4-Ethylcatechol sulfate

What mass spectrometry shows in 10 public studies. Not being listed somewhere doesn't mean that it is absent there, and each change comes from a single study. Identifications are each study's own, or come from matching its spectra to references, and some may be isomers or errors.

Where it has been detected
blood plasma (Homo sapiens) — 6 studies
blood serum (Mus musculus) — 2 studies
urine (Homo sapiens) — 1 study
blood plasma (Mus musculus) — 1 study
blood plasma (Mus musculus with Plasmodium chabaudi) — 1 study
blood plasma (Rattus norvegicus) — 1 study

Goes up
current smokers vs never smokers, in blood plasma of adults aged 40-80 years from the SPIROMICS cohort: 2.2× (n=57)

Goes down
obesity without neuropathy vs lean controls, in blood plasma of obese adults vs blood plasma of lean adults without neuropathy: 3.5× (n=43)
obese with neuropathy vs lean controls, in blood plasma of obese adults vs blood plasma of lean adults without neuropathy: 2.5× (n=43)
offspring high-fat diet vs control diet, mothers on control diet, in serum of adult male C57BL/6J mice: 3.7× (n=7)